# Nuclear proteome of human RCH-ACV acute lymphoblastic leukemia cells [1-253 of 4571]

RCH-ACV is a human B-cell precursor acute lymphoblastic leukemia cell line. The cells were grown in culture and lysed in a mild detergent buffer that strips away the cytoplasm. The isolated nuclei were then extracted with detergent and benzonase nuclease, and their proteins were measured by label-free mass spectrometry.

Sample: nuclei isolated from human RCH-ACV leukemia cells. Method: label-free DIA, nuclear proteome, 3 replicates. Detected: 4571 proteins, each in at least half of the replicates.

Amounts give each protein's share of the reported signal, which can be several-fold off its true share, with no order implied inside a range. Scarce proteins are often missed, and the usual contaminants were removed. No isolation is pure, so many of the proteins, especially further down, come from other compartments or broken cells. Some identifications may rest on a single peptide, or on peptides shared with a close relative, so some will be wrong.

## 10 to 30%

H4C16

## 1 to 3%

| Gene | Protein name | Annotated in |
| --- | --- | --- |
| HMGB2 | High mobility group protein B2 | nucleus and chromosome |
| HNRNPA2B1 | Heterogeneous nuclear ribonucleoproteins A2/B1 | nucleus and nucleoplasm |
| HNRNPA3 | Heterogeneous nuclear ribonucleoprotein A3 | nucleus |
| HNRNPK | Heterogeneous nuclear ribonucleoprotein K | cytoplasm and nucleus |
| HNRNPM | Heterogeneous nuclear ribonucleoprotein M | nucleus and nucleolus |
| NCL | Nucleolin | nucleus and nucleolus |
| PRDX1 | Peroxiredoxin-1 | cytoplasm and melanosome |

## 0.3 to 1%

| Symbol | Name | Annotated in |
| --- | --- | --- |
| DEK | Protein DEK | nucleus |
| DHX9 | ATP-dependent RNA helicase A | nucleus and nucleoplasm |
| EEF1G | Elongation factor 1-gamma |  |
| ELAVL1 | ELAV-like protein 1 | cytoplasm and nucleus |
| FUS | RNA-binding protein FUS | nucleus |
| GAPDH | Glyceraldehyde-3-phosphate dehydrogenase | cytoplasm and cytosol |
| HMGB1 | High mobility group protein B1 | nucleus and chromosome |
| HNRNPA1 | Heterogeneous nuclear ribonucleoprotein A1 | nucleus and cytoplasm |
| HNRNPC | Heterogeneous nuclear ribonucleoproteins C1/C2 | nucleus |
| HNRNPD | Heterogeneous nuclear ribonucleoprotein D0 | nucleus and cytoplasm |
| HNRNPL | Heterogeneous nuclear ribonucleoprotein L | nucleus and nucleoplasm |
| HNRNPR | Heterogeneous nuclear ribonucleoprotein R | nucleus and microsome |
| HNRNPU | Heterogeneous nuclear ribonucleoprotein U | nucleus and chromosome |
| HSPA8 | Heat shock cognate 71 kDa protein | cytoplasm and melanosome |
| ILF3 | Interleukin enhancer-binding factor 3 | nucleus and nucleolus |
| KHDRBS1 | KH domain-containing, RNA-binding, signal transduction-associated protein 1 | nucleus and cytoplasm |
| LMNB1 | Lamin-B1 | nucleus |
| NONO | Non-POU domain-containing octamer-binding protein | nucleus and nucleolus |
| PARP1 | Poly [ADP-ribose] polymerase 1 | chromosome and nucleus |
| PPIB | Peptidyl-prolyl cis-trans isomerase B | virion and endoplasmic reticulum |
| PTBP1 | Polypyrimidine tract-binding protein 1 | nucleus |
| RBM14 | RNA-binding protein 14 | nucleus and nucleolus |
| RBMX | RNA-binding motif protein, X chromosome | nucleus |
| RCC2 | Protein RCC2 | nucleus and nucleolus |
| SFPQ | Splicing factor, proline- and glutamine-rich | nucleus and cytoplasm |
| SNRPD2 | Small nuclear ribonucleoprotein Sm D2 | cytoplasm and cytosol |
| SRSF1 | Serine/arginine-rich splicing factor 1 | cytoplasm and nucleus |
| SRSF3 | Serine/arginine-rich splicing factor 3 | nucleus and cytoplasm |
| SUB1 | Activated RNA polymerase II transcriptional coactivator p15 | nucleus |
| TMPO |  |  |

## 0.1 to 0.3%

| Gene name | Protein | Annotated in |
| --- | --- | --- |
| ADAR | Double-stranded RNA-specific adenosine deaminase | cytoplasm and nucleus |
| ALYREF | THO complex subunit 4 | nucleus and cytoplasm |
| ANXA6 | Annexin A6 | cytoplasm and melanosome |
| APEX1 | DNA repair nuclease/redox regulator APEX1 | nucleus and nucleolus |
| API5 | Apoptosis inhibitor 5 | nucleus and cytoplasm |
| ATP5F1A | ATP synthase F(1) complex subunit alpha, mitochondrial | mitochondrion and cell membrane |
| ATP5F1B | ATP synthase F(1) complex subunit beta, mitochondrial | mitochondrion |
| BUB3 | Mitotic checkpoint protein BUB3 | nucleus and chromosome |
| CALD1 | Caldesmon | cytoplasm and cytoskeleton |
| CBX3 | Chromobox protein homolog 3 | nucleus |
| CORO1A | Coronin-1A | cytoplasm and cytoskeleton |
| COX4I1 | Cytochrome c oxidase subunit 4 isoform 1, mitochondrial | mitochondrion |
| COX5B | Cytochrome c oxidase subunit 5B, mitochondrial | mitochondrion |
| CPSF6 | Cleavage and polyadenylation specificity factor subunit 6 | nucleus and nucleoplasm |
| CPSF7 | Cleavage and polyadenylation specificity factor subunit 7 | nucleus and cytoplasm |
| DAZAP1 | DAZ-associated protein 1 | cytoplasm and nucleus |
| DDX17 | Probable ATP-dependent RNA helicase DDX17 | nucleus and nucleolus |
| DDX5 | Probable ATP-dependent RNA helicase DDX5 | nucleus and nucleolus |
| DDX6 | Probable ATP-dependent RNA helicase DDX6 | cytoplasm and p-body |
| DNMT1 | DNA (cytosine-5)-methyltransferase 1 | nucleus |
| ECPAS | Proteasome adapter and scaffold protein ECM29 | endoplasmic reticulum and endosome |
| EEF1D | Elongation factor 1-delta | nucleus |
| EEF2 | Elongation factor 2 | cytoplasm and nucleus |
| EIF4A1 | Eukaryotic initiation factor 4A-I | cytoplasm and perinuclear region |
| EIF4A3 | Eukaryotic initiation factor 4A-III | nucleus and cytoplasm |
| ERH | Enhancer of rudimentary homolog | nucleus |
| FLNA | Filamin-A | cytoplasm and cell cortex |
| FUBP1 | Far upstream element-binding protein 1 | nucleus |
| GTF2I | General transcription factor II-I | cytoplasm and nucleus |
| H3-7 | Histone H3-7 | nucleus and chromosome |
| HARS2 | Histidine--tRNA ligase, mitochondrial | mitochondrion |
| HCFC1 | Host cell factor 1 | cytoplasm and nucleus |
| HDAC2 | Histone deacetylase 2 | nucleus and cytoplasm |
| HMGA1 | High mobility group protein HMG-I/HMG-Y | nucleus and chromosome |
| HMGB3 | High mobility group protein B3 | nucleus and chromosome |
| HNRNPA0 | Heterogeneous nuclear ribonucleoprotein A0 | nucleus |
| HNRNPAB | Heterogeneous nuclear ribonucleoprotein A/B | nucleus and cytoplasm |
| HNRNPDL | Heterogeneous nuclear ribonucleoprotein D-like | nucleus and cytoplasm |
| HNRNPF | Heterogeneous nuclear ribonucleoprotein F | nucleus and nucleoplasm |
| HNRNPH1 | Heterogeneous nuclear ribonucleoprotein H | nucleus and nucleoplasm |
| HNRNPH3 | Heterogeneous nuclear ribonucleoprotein H3 | nucleus |
| ILF2 | Interleukin enhancer-binding factor 2 | nucleus and nucleolus |
| IMMT | MICOS complex subunit MIC60 | mitochondrion |
| KHSRP | Far upstream element-binding protein 2 | nucleus and cytoplasm |
| LBR | Delta(14)-sterol reductase LBR | nucleus and endoplasmic reticulum |
| LMNB2 | Lamin-B2 | nucleus |
| LRRC59 | Leucine-rich repeat-containing protein 59 | microsome membrane and endoplasmic reticulum |
| MACROH2A1 | Core histone macro-H2A.1 | nucleus and chromosome |
| MATR3 | Matrin-3 | nucleus |
| MCM2 | DNA replication licensing factor MCM2 | nucleus and chromosome |
| MT-CO2 | Cytochrome c oxidase subunit 2 | mitochondrion |
| MTA2 | Metastasis-associated protein MTA2 | nucleus |
| MTHFD1 | C-1-tetrahydrofolate synthase, cytoplasmic | cytoplasm |
| NPM1 | Nucleophosmin | nucleus and nucleolus |
| NUDT21 | Cleavage and polyadenylation specificity factor subunit 5 | nucleus and cytoplasm |
| PA2G4 | Proliferation-associated protein 2G4 | cytoplasm and nucleus |
| PCBP1 | Poly(rC)-binding protein 1 | nucleus and cytoplasm |
| PCBP2 | Poly(rC)-binding protein 2 | nucleus and cytoplasm |
| PHB2 | Prohibitin-2 | mitochondrion and cytoplasm |
| PRKDC | DNA-dependent protein kinase catalytic subunit | nucleus and nucleolus |
| PRPF19 | Pre-mRNA-processing factor 19 | nucleus and nucleoplasm |
| PRPF6 | Pre-mRNA-processing factor 6 | nucleus and nucleoplasm |
| PRPF8 | Pre-mRNA-processing-splicing factor 8 | nucleus |
| PSIP1 | PC4 and SFRS1-interacting protein | nucleus |
| PSPC1 | Paraspeckle component 1 | nucleus and nucleolus |
| RALY | RNA-binding protein Raly | nucleus |
| RAVER1 | Ribonucleoprotein PTB-binding 1 | nucleus and cytoplasm |
| RBM10 |  |  |
| RBM3 | RNA-binding protein 3 | nucleus and cytoplasm |
| RBM39 | RNA-binding protein 39 | nucleus |
| RPL22 | Large ribosomal subunit protein eL22 | cytoplasm |
| SAFB | Scaffold attachment factor B1 | nucleus |
| SARNP | SAP domain-containing ribonucleoprotein | nucleus |
| SEPTIN7 | Septin-7 | cytoplasm and chromosome |
| SEPTIN9 | Septin-9 | cytoplasm and cytoskeleton |
| SF1 | Splicing factor 1 | nucleus |
| SF3A1 | Splicing factor 3A subunit 1 | nucleus |
| SF3B1 | Splicing factor 3B subunit 1 | nucleus |
| SF3B2 | Splicing factor 3B subunit 2 | nucleus |
| SF3B3 | Splicing factor 3B subunit 3 | nucleus |
| SLC25A5 | ADP/ATP translocase 2 | mitochondrion and membrane |
| SNRNP200 | U5 small nuclear ribonucleoprotein 200 kDa helicase | nucleus |
| SNRNP70 | U1 small nuclear ribonucleoprotein 70 kDa | nucleus and nucleoplasm |
| SNRPA | U1 small nuclear ribonucleoprotein A | nucleus |
| SNRPD3 | Small nuclear ribonucleoprotein Sm D3 | cytoplasm and cytosol |
| SNRPE | Small nuclear ribonucleoprotein E | cytoplasm and cytosol |
| SNRPF | Small nuclear ribonucleoprotein F | cytoplasm and cytosol |
| SPCS1 | Signal peptidase complex subunit 1 | endoplasmic reticulum |
| SPTAN1 | Spectrin alpha chain, non-erythrocytic 1 | cytoplasm and cytoskeleton |
| SPTBN1 | Spectrin beta chain, non-erythrocytic 1 | cytoplasm and cytoskeleton |
| SRSF6 | Serine/arginine-rich splicing factor 6 | nucleus |
| SRSF7 | Serine/arginine-rich splicing factor 7 | nucleus and cytoplasm |
| SRSF9 | Serine/arginine-rich splicing factor 9 | nucleus |
| SUPT16H | FACT complex subunit SPT16 | nucleus and chromosome |
| SYNCRIP | Heterogeneous nuclear ribonucleoprotein Q | cytoplasm and microsome |
| TARDBP | TAR DNA-binding protein 43 | nucleus and cytoplasm |
| TCOF1 | Treacle protein | nucleus and nucleolus |
| TOP1 | DNA topoisomerase 1 | nucleus and nucleolus |
| TPM3 | Tropomyosin alpha-3 chain | cytoplasm and cytoskeleton |
| TRA2B | Transformer-2 protein homolog beta | nucleus |
| TRIM28 | Transcription intermediary factor 1-beta | nucleus |
| U2AF2 | Splicing factor U2AF 65 kDa subunit | nucleus |
| UHRF1 | E3 ubiquitin-protein ligase UHRF1 | nucleus |
| VDAC2 | Non-selective voltage-gated ion channel VDAC2 | mitochondrion and membrane |
| VDAC3 | Non-selective voltage-gated ion channel VDAC3 | mitochondrion and membrane |
| VIM | Vimentin | cytoplasm and cytoskeleton |
| XRCC5 | X-ray repair cross-complementing protein 5 | nucleus and nucleolus |
| XRCC6 | X-ray repair cross-complementing protein 6 | nucleus and chromosome |
| YBX1 | Y-box-binding protein 1 | cytoplasm and nucleus |
| ZNF207 | BUB3-interacting and GLEBS motif-containing protein ZNF207 | nucleus and chromosome |

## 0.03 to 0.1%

| Symbol | Protein name | Annotated in |
| --- | --- | --- |
| ACTA1 | Actin, alpha skeletal muscle | cytoplasm and cytoskeleton |
| ACTBL2 | Beta-actin-like protein 2 | cytoplasm and cytoskeleton |
| ALDH18A1 | Delta-1-pyrroline-5-carboxylate synthase | mitochondrion |
| ALDOA | Fructose-bisphosphate aldolase A | cytoplasm and myofibril |
| ARID1A | AT-rich interactive domain-containing protein 1A | nucleus |
| CBX1 | Chromobox protein homolog 1 | nucleus |
| CHCHD3 | MICOS complex subunit MIC19 | mitochondrion and cytoplasm |
| CHD4 | Chromodomain-helicase-DNA-binding protein 4 | nucleus and cytoplasm |
| CHTOP | Chromatin target of PRMT1 protein | nucleus and nucleolus |
| CIRBP | Cold-inducible RNA-binding protein | nucleus and nucleoplasm |
| CLTC | Clathrin heavy chain 1 | cytoplasmic vesicle membrane and membrane |
| COX5A | Cytochrome c oxidase subunit 5A, mitochondrial | mitochondrion |
| COX6B1 | Cytochrome c oxidase subunit 6B1 | mitochondrion |
| COX6C | Cytochrome c oxidase subunit 6C | mitochondrion |
| CSTF2 | Cleavage stimulation factor subunit 2 | nucleus |
| CYCS | Cytochrome c | mitochondrion |
| DBN1 | Drebrin | cytoplasm and cell projection |
| DDX39A | ATP-dependent RNA helicase DDX39A | nucleus and cytoplasm |
| DDX39B | Spliceosome RNA helicase DDX39B | nucleus and cytoplasm |
| DDX42 | ATP-dependent RNA helicase DDX42 | cytoplasm and nucleus |
| DDX46 | Probable ATP-dependent RNA helicase DDX46 | nucleus and cajal body |
| DECR1 | 2,4-dienoyl-CoA reductase [(3E)-enoyl-CoA-producing], mitochondrial | mitochondrion |
| DHX15 | ATP-dependent RNA helicase DHX15 | nucleus and nucleolus |
| DNM2 | Dynamin-2 | cytoplasm and cytoskeleton |
| DNTT | DNA nucleotidylexotransferase | nucleus |
| EBF1 | Transcription factor COE1 | nucleus |
| EDF1 | Endothelial differentiation-related factor 1 | cytoplasm and nucleus |
| EFTUD2 | 116 kDa U5 small nuclear ribonucleoprotein component | nucleus |
| EIF4G1 | Eukaryotic translation initiation factor 4 gamma 1 | cytoplasm and nucleus |
| EIF4G2 | Eukaryotic translation initiation factor 4 gamma 2 |  |
| EWSR1 | RNA-binding protein EWS | nucleus and cytoplasm |
| FKBP3 | Peptidyl-prolyl cis-trans isomerase FKBP3 | nucleus |
| FUBP3 | Far upstream element-binding protein 3 | nucleus |
| GNAS |  |  |
| H1-5 | Histone H1.5 | nucleus and chromosome |
| HDAC1 | Histone deacetylase 1 | nucleus |
| HNRNPUL2 | Heterogeneous nuclear ribonucleoprotein U-like protein 2 | nucleus |
| HSPD1 | 60 kDa heat shock protein, mitochondrial | mitochondrion |
| IFI16 | Gamma-interferon-inducible protein 16 | nucleus and cytoplasm |
| IKZF1 | DNA-binding protein Ikaros | nucleus and cytoplasm |
| LRPPRC | Leucine-rich PPR motif-containing protein, mitochondrial | mitochondrion and nucleus |
| MCM6 | DNA replication licensing factor MCM6 | nucleus and chromosome |
| MCM7 | DNA replication licensing factor MCM7 | nucleus and chromosome |
| MCTS1 | Malignant T-cell-amplified sequence 1 | cytoplasm |
| MSI2 | RNA-binding protein Musashi homolog 2 | cytoplasm |
| MYH9 | Myosin-9 | cytoplasm and cytoskeleton |
| MYL6 | Myosin light polypeptide 6 |  |
| NCOA5 | Nuclear receptor coactivator 5 | nucleus |
| NDUFA4 | Cytochrome c oxidase subunit NDUFA4 | mitochondrion |
| NDUFS1 | NADH-ubiquinone oxidoreductase 75 kDa subunit, mitochondrial | mitochondrion |
| NDUFS3 | NADH dehydrogenase [ubiquinone] iron-sulfur protein 3, mitochondrial | mitochondrion |
| NOLC1 | Nucleolar and coiled-body phosphoprotein 1 | nucleus and nucleolus |
| PDS5A | Sister chromatid cohesion protein PDS5 homolog A | nucleus |
| PDS5B | Sister chromatid cohesion protein PDS5 homolog B | nucleus |
| PNN | Pinin | nucleus and cell junction |
| PRDX2 | Peroxiredoxin-2 | cytoplasm |
| RAB33B | Ras-related protein Rab-33B | Golgi and preautophagosomal structure membrane |
| RAD21 | Double-strand-break repair protein rad21 homolog | nucleus and chromosome |
| RAN | GTP-binding nuclear protein Ran | nucleus and cytoplasm |
| RBBP4 | Histone-binding protein RBBP4 | nucleus and chromosome |
| RBM25 | RNA-binding protein 25 | nucleus and cytoplasm |
| RNPS1 | RNA-binding protein with serine-rich domain 1 | nucleus and cytoplasm |
| RPN2 | Dolichyl-diphosphooligosaccharide--protein glycosyltransferase subunit 2 | endoplasmic reticulum |
| RUNX1 | Runt-related transcription factor 1 | nucleus |
| RUVBL1 | RuvB-like 1 | nucleus and nucleoplasm |
| SEPTIN2 | Septin-2 | cytoplasm and cytoskeleton |
| SF3A2 | Splicing factor 3A subunit 2 | nucleus |
| SF3B6 | Splicing factor 3B subunit 6 | nucleus |
| SLC25A3 | Solute carrier family 25 member 3 | mitochondrion |
| SMARCA4 | SWI/SNF-related matrix-associated actin-dependent regulator of chromatin subfamily A member 4 | nucleus |
| SMARCA5 | SWI/SNF-related matrix-associated actin-dependent regulator of chromatin subfamily A member 5 | nucleus and chromosome |
| SMARCC1 | SWI/SNF complex subunit SMARCC1 | nucleus and cytoplasm |
| SMARCC2 | SWI/SNF complex subunit SMARCC2 | nucleus |
| SMARCD2 | SWI/SNF-related matrix-associated actin-dependent regulator of chromatin subfamily D member 2 | nucleus |
| SMARCE1 | SWI/SNF-related matrix-associated actin-dependent regulator of chromatin subfamily E member 1 | nucleus |
| SMC1A | Structural maintenance of chromosomes protein 1A | nucleus and chromosome |
| SMC3 | Structural maintenance of chromosomes protein 3 | nucleus and chromosome |
| SMU1 | WD40 repeat-containing protein SMU1 | cytoplasm and nucleus |
| SND1 | Staphylococcal nuclease domain-containing protein 1 | cytoplasm and nucleus |
| SNRNP40 | U5 small nuclear ribonucleoprotein 40 kDa protein | nucleus |
| SNRPA1 | U2 small nuclear ribonucleoprotein A' | nucleus |
| SNRPD1 | Small nuclear ribonucleoprotein Sm D1 | cytoplasm and cytosol |
| SRP14 | Signal recognition particle 14 kDa protein | cytoplasm |
| SRRT | Serrate RNA effector molecule homolog | nucleus and nucleoplasm |
| SRSF10 | Serine/arginine-rich splicing factor 10 | nucleus and cytoplasm |
| SSR1 | Translocon-associated protein subunit alpha | endoplasmic reticulum |
| STOML2 | Stomatin-like protein 2, mitochondrial | cell membrane and mitochondrion |
| SYNE1 | Nesprin-1 | nucleus and cytoplasm |
| TCEA1 | Transcription elongation factor A protein 1 | nucleus |
| TCERG1 | Transcription elongation regulator 1 | nucleus |
| TECR | Very-long-chain enoyl-CoA reductase | endoplasmic reticulum |
| TFAM | Transcription factor A, mitochondrial | mitochondrion |
| THRAP3 | Thyroid hormone receptor-associated protein 3 | nucleus and nucleoplasm |
| TIMM13 | Mitochondrial import inner membrane translocase subunit Tim13 | mitochondrion |
| TOP2B | DNA topoisomerase 2-beta | nucleus and nucleolus |
| TUBB | Tubulin beta chain | cytoplasm and cytoskeleton |
| U2SURP | U2 snRNP-associated SURP motif-containing protein | nucleus |
| UBAP2L | Ubiquitin-associated protein 2-like | nucleus and chromosome |
| UBE2I | SUMO-conjugating enzyme UBC9 | nucleus and cytoplasm |
| UQCRC1 | Cytochrome b-c1 complex subunit 1, mitochondrial | mitochondrion |
| UQCRC2 | Cytochrome b-c1 complex subunit 2, mitochondrial | mitochondrion |
| USP39 | Ubiquitin carboxyl-terminal hydrolase 39 | nucleus |
| VRK1 | Serine/threonine-protein kinase VRK1 | nucleus and cytoplasm |
| YWHAE | 14-3-3 protein epsilon | nucleus and cytoplasm |
| ZNF326 | DBIRD complex subunit ZNF326 | nucleus |

The most abundant proteins are histone H4, hnRNPs such as A2/B1, K and A3, nucleolin, HMGB2 and lamin B1, which fits a nuclear fraction rich in chromatin and RNA-processing proteins. GAPDH, PRDX1 and PPIB are also fairly abundant, which points to some carryover of cytoplasm and endoplasmic reticulum.